Small molecules in mouse macrophages that engulfed necrotic human Jurkat cells (4 h, positive ion mode)

Cultured mouse macrophages were fed fluorescently labelled Jurkat cells that had been killed by heating, which makes them necrotic rather than apoptotic. Four hours later, the macrophages that had taken up labelled cells were sorted and their small molecules were measured by liquid chromatography–mass spectrometry in positive ion mode. Because these cells contain engulfed human cell material, the extract is a mix of macrophage and Jurkat-derived metabolites.

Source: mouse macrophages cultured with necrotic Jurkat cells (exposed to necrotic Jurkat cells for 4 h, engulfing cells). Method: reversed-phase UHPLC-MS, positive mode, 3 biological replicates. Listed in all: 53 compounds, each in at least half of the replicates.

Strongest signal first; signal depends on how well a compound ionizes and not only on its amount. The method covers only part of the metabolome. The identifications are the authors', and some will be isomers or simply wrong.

Choline; Spermidine; Proline; Creatine; Leucine; Valine; Cytosine; Acetylcholine; Spermine; Arginine; Nicotinamide; Glycine; 5-Oxoproline; Glutamine; Lysine; Glutamic acid; Hypoxanthine; Cysteine.
Citrulline; Putrescine; AMP; Taurine; Methionine; Tyrosine; Dimethylglycine; Threonine; Alanine; Thymine; Cytidine; Guanine; Phosphocreatine; Phenylalanine; Aspartic acid; Creatinine; Anthranilic acid; Adenosine.
N6-Methyllysine; Allantoic acid; trans-4-Hydroxyproline; Picolinic acid; Pantothenol; gamma-Glutamyl-gamma-aminobutyric acid; Serine; NAD+; S-Adenosylmethionine; Asparagine; Adenine; Cysteinylglycine; Norepinephrine; Tryptophan; Ergothioneine; Methionine sulfoxide; CMP.

Choline and spermidine are the strongest signals, and spermine, putrescine and arginine from the arginine–polyamine pathway are all detected. Some of the amino acids and nucleobases may come partly from digested Jurkat cells rather than from the macrophage itself.